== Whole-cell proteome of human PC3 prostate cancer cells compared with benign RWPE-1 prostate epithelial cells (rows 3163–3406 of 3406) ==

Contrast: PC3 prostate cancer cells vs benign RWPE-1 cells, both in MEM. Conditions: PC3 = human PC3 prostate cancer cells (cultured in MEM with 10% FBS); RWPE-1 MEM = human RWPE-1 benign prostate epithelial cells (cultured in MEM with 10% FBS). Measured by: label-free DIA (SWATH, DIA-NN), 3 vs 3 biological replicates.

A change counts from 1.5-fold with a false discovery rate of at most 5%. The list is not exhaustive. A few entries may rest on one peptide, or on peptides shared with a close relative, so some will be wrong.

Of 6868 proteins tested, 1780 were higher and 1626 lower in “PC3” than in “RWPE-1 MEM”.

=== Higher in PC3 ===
• Interferon-related developmental regulator 1 (IFRD1) — 1.6-fold, 2/2 agree
• Actin, alpha skeletal muscle (ACTA1) — 1.6-fold, 3/3 agree
• Protein transport protein Sec61 subunit alpha isoform 1 (SEC61A1) — 1.6-fold, 3/3 agree
• 60S ribosomal export protein NMD3 (NMD3) — 1.6-fold, 3/3 agree
• Serum paraoxonase/arylesterase 2 (PON2) — 1.6-fold, 3/3 agree
• HLA class I histocompatibility antigen, alpha chain E (HLA-E) — 1.6-fold, 3/3 agree
• Small ribosomal subunit protein bS21m (MRPS21) — 1.6-fold, 3/3 agree
• Deoxyhypusine synthase (DHPS) — 1.6-fold, 3/3 agree
• Charged multivesicular body protein 6 (CHMP6) — 1.6-fold, 3/3 agree
• Girdin (CCDC88A) — 1.6-fold, 3/3 agree
• Ectopic P granules protein 5 homolog (EPG5) — 1.6-fold, 3/3 agree
• FERM domain-containing protein 8 (FRMD8) — 1.6-fold, 3/3 agree
• Thymidine phosphorylase (TYMP) — 1.6-fold, 3/3 agree
• RNA-binding protein Musashi homolog 2 (MSI2) — 1.6-fold, 3/3 agree
• [F-actin]-monooxygenase MICAL3 (MICAL3) — 1.6-fold, 3/3 agree
• Shiftless antiviral inhibitor of ribosomal frameshifting protein (SHFL) — 1.6-fold, 3/3 agree
• Oxysterol-binding protein-related protein 8 (OSBPL8) — 1.6-fold, 3/3 agree
• Alpha-ketoglutarate-dependent dioxygenase alkB homolog 4 (ALKBH4) — 1.6-fold, 3/3 agree
• Uncharacterized protein C3orf38 (C3orf38) — 1.6-fold, 3/3 agree
• Uridine diphosphate glucose pyrophosphatase NUDT22 (NUDT22) — 1.6-fold, 3/3 agree
• Triokinase/FMN cyclase (TKFC) — 1.6-fold, 3/3 agree
• cAMP-dependent protein kinase type II-alpha regulatory subunit (PRKAR2A) — 1.6-fold, 3/3 agree
• KAT8 regulatory NSL complex subunit 3 (KANSL3) — 1.6-fold, 3/3 agree
• Peptidyl-prolyl cis-trans isomerase FKBP10 (FKBP10) — 1.6-fold, 3/3 agree
• Neurobeachin-like protein 2 (NBEAL2) — 1.6-fold, 3/3 agree
• Protein FAM98C (FAM98C) — 1.6-fold, 3/3 agree
• Zinc finger protein ZPR1 (ZPR1) — 1.6-fold, 3/3 agree
• Ubiquitin carboxyl-terminal hydrolase 14 (USP14) — 1.6-fold, 3/3 agree
• Signal recognition particle receptor subunit beta (SRPRB) — 1.6-fold, 3/3 agree
• NEDD8-conjugating enzyme UBE2F (UBE2F) — 1.6-fold, 3/3 agree
• 14-3-3 protein eta (YWHAH) — 1.6-fold, 3/3 agree
• DNA polymerase beta (POLB) — 1.6-fold, 3/3 agree
• WD and tetratricopeptide repeats protein 1 (WDTC1) — 1.6-fold, 3/3 agree
• Ribosomal protein uL24-like (RPL26L1) — 1.6-fold, 3/3 agree
• Monoglyceride lipase (MGLL) — 1.6-fold, 3/3 agree
• Bis(5'-adenosyl)-triphosphatase ENPP4 (ENPP4) — 1.6-fold, 3/3 agree
• ADP-ribosylation factor-like protein 8B (ARL8B) — 1.6-fold, 3/3 agree
• EF-hand domain-containing protein D2 (EFHD2) — 1.6-fold, 3/3 agree
• Coronin-1C (CORO1C) — 1.6-fold, 3/3 agree
• Testis-specific Y-encoded-like protein 5 (TSPYL5) — 1.6-fold, 3/3 agree
• DNA-3-methyladenine glycosylase (MPG) — 1.6-fold, 3/3 agree
• A-kinase anchor protein 1, mitochondrial (AKAP1) — 1.6-fold, 3/3 agree
• Glutathione S-transferase LANCL1 (LANCL1) — 1.6-fold, 3/3 agree
• E3 ubiquitin-protein ligase HECTD3 (HECTD3) — 1.6-fold, 3/3 agree
• Transcription initiation factor TFIID subunit 9B (TAF9B) — 1.6-fold, 3/3 agree
• Tyrosine-protein kinase FRK (FRK) — 1.6-fold, 3/3 agree
• Exocyst complex component 4 (EXOC4) — 1.6-fold, 3/3 agree
• ATPase GET3 (GET3) — 1.6-fold, 3/3 agree
• Leucine-rich repeat flightless-interacting protein 2 (LRRFIP2) — 1.6-fold, 3/3 agree
• Tyrosine-protein phosphatase non-receptor type 12 (PTPN12) — 1.6-fold, 3/3 agree
• Mitochondrial glutathione transporter SLC25A40 (SLC25A40) — 1.6-fold, 3/3 agree
• Aldehyde dehydrogenase family 3 member A2 (ALDH3A2) — 1.6-fold, 3/3 agree
• Signal transducing adapter molecule 2 (STAM2) — 1.6-fold, 3/3 agree
• Glycylpeptide N-tetradecanoyltransferase 1 (NMT1) — 1.6-fold, 3/3 agree
• Protein transport protein Sec31A (SEC31A) — 1.6-fold, 3/3 agree
• Glucosamine 6-phosphate N-acetyltransferase (GNPNAT1) — 1.6-fold, 3/3 agree
• Protein phosphatase 3 catalytic subunit alpha (PPP3CA) — 1.6-fold, 3/3 agree
• Acetyl-CoA carboxylase 1 (ACACA) — 1.6-fold, 3/3 agree
• Protein mono-ADP-ribosyltransferase PARP14 (PARP14) — 1.6-fold, 3/3 agree
• Choline/ethanolamine transporter FLVCR1 (FLVCR1) — 1.6-fold, 3/3 agree
• AP-1 complex subunit beta-1 (AP1B1) — 1.6-fold, 3/3 agree
• Queuine tRNA-ribosyltransferase accessory subunit 2 (QTRT2) — 1.6-fold, 3/3 agree
• Serine/threonine-protein phosphatase 4 regulatory subunit 1 (PPP4R1) — 1.6-fold, 3/3 agree
• Transforming protein RhoA (RHOA) — 1.6-fold, 3/3 agree
• RING finger protein unkempt homolog (UNK) — 1.6-fold, 3/3 agree
• Protein IMPACT (IMPACT) — 1.6-fold, 3/3 agree
• Dystrophin (DMD) — 1.6-fold, 2/2 agree
• PRA1 family protein 3 (ARL6IP5) — 1.6-fold, 3/3 agree
• Exportin-4 (XPO4) — 1.6-fold, 3/3 agree
• ADP-ribosylhydrolase ARH3 (ADPRS) — 1.6-fold, 3/3 agree
• Protein MON2 homolog (MON2) — 1.6-fold, 3/3 agree
• Leucine-rich repeat-containing protein 40 (LRRC40) — 1.6-fold, 3/3 agree
• Transmembrane protein 65 (TMEM65) — 1.6-fold, 3/3 agree
• Ubiquitin-conjugating enzyme E2 L3 (UBE2L3) — 1.6-fold, 3/3 agree
• Proteasome inhibitor PI31 subunit (PSMF1) — 1.6-fold, 3/3 agree
• Cytochrome P450 2U1 (CYP2U1) — 1.6-fold, 3/3 agree
• Scaffold protein ILK (ILK) — 1.6-fold, 3/3 agree
• ATPase family AAA domain-containing protein 3A (ATAD3A) — 1.6-fold, 3/3 agree
• Katanin p80 WD40 repeat-containing subunit B1 (KATNB1) — 1.6-fold, 3/3 agree
• GMP reductase 1 (GMPR) — 1.6-fold, 3/3 agree
• Protein EFR3 homolog A (EFR3A) — 1.6-fold, 3/3 agree
• mRNA-decapping enzyme 1A (DCP1A) — 1.6-fold, 3/3 agree
• Secretory carrier-associated membrane protein 1 (SCAMP1) — 1.6-fold, 3/3 agree
• Mpv17-like protein 2 (MPV17L2) — 1.6-fold, 3/3 agree
• Zinc finger protein 503 (ZNF503) — 1.6-fold, 3/3 agree
• E3 ubiquitin-protein ligase MIB1 (MIB1) — 1.6-fold, 3/3 agree
• Probable serine carboxypeptidase CPVL (CPVL) — 1.6-fold, 3/3 agree
• Motile sperm domain-containing protein 2 (MOSPD2) — 1.6-fold, 3/3 agree
• Cytospin-A (SPECC1L) — 1.6-fold, 3/3 agree
• Transmembrane protein 41B (TMEM41B) — 1.6-fold, 3/3 agree
• Programmed cell death protein 2-like (PDCD2L) — 1.6-fold, 3/3 agree
• Deoxyguanosine kinase, mitochondrial (DGUOK) — 1.6-fold, 3/3 agree
• RNA-binding protein FXR1 (FXR1) — 1.6-fold, 3/3 agree
• Septin-7 (SEPTIN7) — 1.6-fold, 3/3 agree
• Mitotic spindle assembly checkpoint protein MAD2A (MAD2L1) — 1.6-fold, 3/3 agree
• HAUS augmin-like complex subunit 3 (HAUS3) — 1.6-fold, 3/3 agree
• Plasma membrane calcium-transporting ATPase 1 (ATP2B1) — 1.6-fold, 3/3 agree
• Tether containing UBX domain for GLUT4 (ASPSCR1) — 1.6-fold, 3/3 agree
• Ribosomal protein S6 kinase alpha-5 (RPS6KA5) — 1.6-fold, 3/3 agree
• Cysteine and histidine-rich domain-containing protein 1 (CHORDC1) — 1.6-fold, 3/3 agree
• Phospholipid-transporting ATPase IF (ATP11B) — 1.6-fold, 3/3 agree
• CLIP-associating protein 1 (CLASP1) — 1.6-fold, 3/3 agree
• Programmed cell death protein 6 (PDCD6) — 1.6-fold, 3/3 agree
• Hydroxyacylglutathione hydrolase, mitochondrial (HAGH) — 1.6-fold, 3/3 agree
• E3 ubiquitin-protein ligase NEDD4-like (NEDD4L) — 1.6-fold, 3/3 agree
• Protein-glutamine gamma-glutamyltransferase 2 (TGM2) — 1.6-fold, 3/3 agree
• DnaJ homolog subfamily B member 11 (DNAJB11) — 1.6-fold, 3/3 agree
• BRCA1-associated protein (BRAP) — 1.6-fold, 3/3 agree
• E3 ubiquitin-protein ligase ARIH2 (ARIH2) — 1.6-fold, 3/3 agree
• Serine/threonine-protein kinase Nek9 (NEK9) — 1.5-fold, 3/3 agree
• UBX domain-containing protein 6 (UBXN6) — 1.5-fold, 3/3 agree
• Cold-inducible RNA-binding protein (CIRBP) — 1.5-fold, 3/3 agree
• TBC domain-containing protein kinase-like protein (TBCK) — 1.5-fold, 3/3 agree
• Disco-interacting protein 2 homolog A (DIP2A) — 1.5-fold, 3/3 agree
• Coiled-coil domain-containing protein 134 (CCDC134) — 1.5-fold, 3/3 agree
• Protein-L-histidine N-pros-methyltransferase (METTL9) — 1.5-fold, 3/3 agree
• E3 ubiquitin-protein ligase RING1 (RING1) — 1.5-fold, 3/3 agree
• Vesicle-associated membrane protein 7 (VAMP7) — 1.5-fold, 3/3 agree
• Phosphatidylinositol 4,5-bisphosphate 3-kinase catalytic subunit beta isoform (PIK3CB) — 1.5-fold, 3/3 agree
• Mitochondrial adenyl nucleotide antiporter SLC25A23 (SLC25A23) — 1.5-fold, 3/3 agree
• Uncharacterized aarF domain-containing protein kinase 5 (ADCK5) — 1.5-fold, 3/3 agree
• UDP-glucose:glycoprotein glucosyltransferase 1 (UGGT1) — 1.5-fold, 3/3 agree
• Phostensin (PPP1R18) — 1.5-fold, 3/3 agree
• V-type proton ATPase catalytic subunit A (ATP6V1A) — 1.5-fold, 3/3 agree
• Elongator complex protein 2 (ELP2) — 1.5-fold, 3/3 agree
• TBC1 domain family member 17 (TBC1D17) — 1.5-fold, 3/3 agree
• Keratin, type I cytoskeletal 19 (KRT19) — 1.5-fold, 3/3 agree
• AP-2 complex subunit sigma (AP2S1) — 1.5-fold, 3/3 agree
• L-aminoadipate-semialdehyde dehydrogenase-phosphopantetheinyl transferase (AASDHPPT) — 1.5-fold, 3/3 agree
• HAUS augmin-like complex subunit 4 (HAUS4) — 1.5-fold, 3/3 agree
• Rho family-interacting cell polarization regulator 1 (RIPOR1) — 1.5-fold, 3/3 agree
• Tyrosine-protein kinase CSK (CSK) — 1.5-fold, 3/3 agree
• Protein FAM98A (FAM98A) — 1.5-fold, 3/3 agree
• Solute carrier family 25 member 44 (SLC25A44) — 1.5-fold, 3/3 agree
• Protein DENND6A (DENND6A) — 1.5-fold, 3/3 agree
• B-cell lymphoma/leukemia 10 (BCL10) — 1.5-fold, 3/3 agree
• Cytoplasmic dynein 1 heavy chain 1 (DYNC1H1) — 1.5-fold, 3/3 agree
• Transcription intermediary factor 1-beta (TRIM28) — 1.5-fold, 3/3 agree
• Mixed lineage kinase domain-like protein (MLKL) — 1.5-fold, 3/3 agree
• Ubiquinol-cytochrome c reductase complex assembly factor 5 (UQCC5) — 1.5-fold, 3/3 agree
• Kinesin-like protein KIF13B (KIF13B) — 1.5-fold, 3/3 agree
• Ras-related protein Rab-1A (RAB1A) — 1.5-fold, 3/3 agree
• Inositol hexakisphosphate and diphosphoinositol-pentakisphosphate kinase 2 (PPIP5K2) — 1.5-fold, 3/3 agree
• tRNA (34-2'-O)-methyltransferase regulator WDR6 (WDR6) — 1.5-fold, 3/3 agree
• Liprin-alpha-1 (PPFIA1) — 1.5-fold, 3/3 agree
• Serine/threonine-protein phosphatase PP1-gamma catalytic subunit (PPP1CC) — 1.5-fold, 3/3 agree
• Serine/threonine-protein phosphatase 2A 56 kDa regulatory subunit epsilon isoform (PPP2R5E) — 1.5-fold, 3/3 agree
• Integrator complex assembly factor BRAT1 (BRAT1) — 1.5-fold, 3/3 agree
• Metastasis-associated protein MTA1 (MTA1) — 1.5-fold, 3/3 agree
• Beta-galactosidase (GLB1) — 1.5-fold, 3/3 agree
• Actin-related protein 2/3 complex subunit 5 (ARPC5) — 1.5-fold, 3/3 agree
• Mitochondrial antiviral-signaling protein (MAVS) — 1.5-fold, 3/3 agree
• Protein PRRC2C (PRRC2C) — 1.5-fold, 3/3 agree
• Inhibitor of nuclear factor kappa-B kinase-interacting protein (IKBIP) — 1.5-fold, 3/3 agree
• GTP-binding protein 1 (GTPBP1) — 1.5-fold, 3/3 agree
• RNA 3'-terminal phosphate cyclase (RTCA) — 1.5-fold, 3/3 agree
• Mitochondrial protein C2orf69 (C2orf69) — 1.5-fold, 3/3 agree
• Signal recognition particle subunit SRP72 (SRP72) — 1.5-fold, 3/3 agree
• Exopolyphosphatase PRUNE1 (PRUNE1) — 1.5-fold, 3/3 agree
• Trafficking protein particle complex subunit 1 (TRAPPC1) — 1.5-fold, 3/3 agree
• Retinol dehydrogenase 14 (RDH14) — 1.5-fold, 3/3 agree
• Autophagy-related protein 16-1 (ATG16L1) — 1.5-fold, 3/3 agree
• Centrosome-associated protein CEP250 (CEP250) — 1.5-fold, 3/3 agree
• Serine/threonine-protein kinase MARK1 (MARK1) — 1.5-fold, 3/3 agree
• Nonsense-mediated mRNA decay factor SMG5 (SMG5) — 1.5-fold, 3/3 agree
• Phosphatidylserine synthase 1 (PTDSS1) — 1.5-fold, 3/3 agree
• Intermediate conductance calcium-activated potassium channel protein 4 (KCNN4) — 1.5-fold, 3/3 agree
• Phosphorylase b kinase gamma catalytic chain, liver/testis isoform (PHKG2) — 1.5-fold, 3/3 agree
• Cytosol aminopeptidase (LAP3) — 1.5-fold, 3/3 agree
• Synergin gamma (SYNRG) — 1.5-fold, 3/3 agree
• Multiple myeloma tumor-associated protein 2 (MMTAG2) — 1.5-fold, 3/3 agree
• IQ motif and SEC7 domain-containing protein 1 (IQSEC1) — 1.5-fold, 3/3 agree
• Protein FAM8A1 (FAM8A1) — 1.5-fold, 3/3 agree
• 5'-AMP-activated protein kinase subunit gamma-1 (PRKAG1) — 1.5-fold, 3/3 agree
• Secretory carrier-associated membrane protein 4 (SCAMP4) — 1.5-fold, 3/3 agree
• Transmembrane protein 214 (TMEM214) — 1.5-fold, 3/3 agree
• MICAL-like protein 2 (MICALL2) — 1.5-fold, 3/3 agree
• HEAT repeat-containing protein 3 (HEATR3) — 1.5-fold, 3/3 agree
• 6-phosphogluconate dehydrogenase, decarboxylating (PGD) — 1.5-fold, 3/3 agree
• Tyrosine-protein kinase Yes (YES1) — 1.5-fold, 3/3 agree
• Peptidyl-prolyl cis-trans isomerase FKBP2 (FKBP2) — 1.5-fold, 3/3 agree
• Zinc finger C3HC-type protein 1 (ZC3HC1) — 1.5-fold, 3/3 agree
• Proto-oncogene tyrosine-protein kinase Src (SRC) — 1.5-fold, 3/3 agree
• BCAS3 microtubule associated cell migration factor (BCAS3) — 1.5-fold, 3/3 agree
• UDP-N-acetylglucosamine--dolichyl-phosphate N-acetylglucosaminephosphotransferase (DPAGT1) — 1.5-fold, 3/3 agree
• Alpha-N-acetylgalactosaminidase (NAGA) — 1.5-fold, 3/3 agree
• Peptidyl-prolyl cis-trans isomerase NIMA-interacting 1 (PIN1) — 1.5-fold, 3/3 agree
• Gamma-tubulin complex component 6 (TUBGCP6) — 1.5-fold, 3/3 agree
• Protein phosphatase 1 regulatory subunit 14B (PPP1R14B) — 1.5-fold, 3/3 agree
• Inosine-5'-monophosphate dehydrogenase 1 (IMPDH1) — 1.5-fold, 3/3 agree
• MAP kinase-activating death domain protein (MADD) — 1.5-fold, 3/3 agree
• Mitochondrial import inner membrane translocase subunit Tim17-B (TIMM17B) — 1.5-fold, 3/3 agree
• Cytochrome c oxidase assembly protein COX20, mitochondrial (COX20) — 1.5-fold, 3/3 agree
• Nuclear factor 1 X-type (NFIX) — 1.5-fold, 3/3 agree
• 5'-AMP-activated protein kinase catalytic subunit alpha-1 (PRKAA1) — 1.5-fold, 3/3 agree
• DNA topoisomerase 2-beta (TOP2B) — 1.5-fold, 3/3 agree
• Tubulin-folding cofactor B (TBCB) — 1.5-fold, 3/3 agree
• F-actin-uncapping protein LRRC16A (CARMIL1) — 1.5-fold, 3/3 agree
• Zinc finger protein 706 (ZNF706) — 1.5-fold, 3/3 agree
• E3 ubiquitin-protein ligase CBL (CBL) — 1.5-fold, 3/3 agree
• NEDD8-conjugating enzyme Ubc12 (UBE2M) — 1.5-fold, 3/3 agree
• Intermembrane lipid transfer protein VPS13D (VPS13D) — 1.5-fold, 3/3 agree
• Polypeptide N-acetylgalactosaminyltransferase 2 (GALNT2) — 1.5-fold, 3/3 agree
• Dynamin-2 (DNM2) — 1.5-fold, 3/3 agree
• Vacuolar fusion protein MON1 homolog A (MON1A) — 1.5-fold, 3/3 agree
• Stromal interaction molecule 2 (STIM2) — 1.5-fold, 3/3 agree
• Testin (TES) — 1.5-fold, 3/3 agree

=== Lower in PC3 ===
• Cytochrome b-c1 complex subunit 7 (UQCRB) — 1.5-fold, 3/3 agree
• Ufm1-specific protease 2 (UFSP2) — 1.5-fold, 3/3 agree
• Histone chaperone ASF1A (ASF1A) — 1.5-fold, 3/3 agree
• Developmentally-regulated GTP-binding protein 1 (DRG1) — 1.5-fold, 3/3 agree
• Deoxyribonuclease TATDN1 (TATDN1) — 1.5-fold, 3/3 agree
• TLE family member 5 (TLE5) — 1.5-fold, 3/3 agree
• NADH dehydrogenase [ubiquinone] 1 beta subcomplex subunit 11, mitochondrial (NDUFB11) — 1.5-fold, 3/3 agree
• Dehydrogenase/reductase SDR family member 6 (BDH2) — 1.5-fold, 3/3 agree
• Ceramide transfer protein (CERT1) — 1.5-fold, 3/3 agree
• G patch domain-containing protein 1 (GPATCH1) — 1.5-fold, 3/3 agree
• MAU2 chromatid cohesion factor homolog (MAU2) — 1.5-fold, 3/3 agree
• DnaJ homolog subfamily B member 1 (DNAJB1) — 1.5-fold, 3/3 agree
• Mothers against decapentaplegic homolog 1 (SMAD1) — 1.5-fold, 3/3 agree
• Cytochrome c oxidase subunit 3 (MT-CO3) — 1.5-fold, 2/2 agree
• Ubiquitin-protein ligase E3A (UBE3A) — 1.5-fold, 3/3 agree
• Proteasome maturation protein (POMP) — 1.5-fold, 3/3 agree
• Transcriptional repressor CTCF (CTCF) — 1.5-fold, 3/3 agree
• Protein virilizer homolog (VIRMA) — 1.5-fold, 3/3 agree
• Hyaluronan synthase 1 (HAS1) — 1.5-fold, 2/2 agree
• U3 small nucleolar RNA-associated protein 18 homolog (UTP18) — 1.5-fold, 3/3 agree
• Long-chain fatty acid transport protein 2 (SLC27A2) — 1.5-fold, 3/3 agree
• Pre-mRNA-splicing factor CWC22 homolog (CWC22) — 1.5-fold, 3/3 agree
• Polymerase delta-interacting protein 2 (POLDIP2) — 1.5-fold, 3/3 agree
• Plakophilin-4 (PKP4) — 1.5-fold, 3/3 agree
• THO complex subunit 6 (THOC6) — 1.5-fold, 3/3 agree
• Symplekin (SYMPK) — 1.5-fold, 3/3 agree
• Large ribosomal subunit protein eL19 (RPL19) — 1.5-fold, 3/3 agree
• Transcriptional activator protein Pur-alpha (PURA) — 1.5-fold, 3/3 agree
• Nibrin (NBN) — 1.5-fold, 3/3 agree
• WAS/WASL-interacting protein family member 2 (WIPF2) — 1.5-fold, 3/3 agree
• Prosaposin (PSAP) — 1.5-fold, 3/3 agree
• ATP synthase F(0) complex subunit e, mitochondrial (ATP5ME) — 1.5-fold, 3/3 agree
• Cytoplasmic 60S subunit biogenesis factor ZNF622 (ZNF622) — 1.5-fold, 3/3 agree
• tRNA (guanine(10)-N(2))-methyltransferase TRMT11 (TRMT11) — 1.5-fold, 3/3 agree
• Cyclic AMP-responsive element-binding protein 1 (CREB1) — 1.5-fold, 3/3 agree
• Vesicle-associated membrane protein-associated protein B/C (VAPB) — 1.5-fold, 3/3 agree
• GPI ethanolamine phosphate transferase 3, catalytic subunit (PIGO) — 1.5-fold, 3/3 agree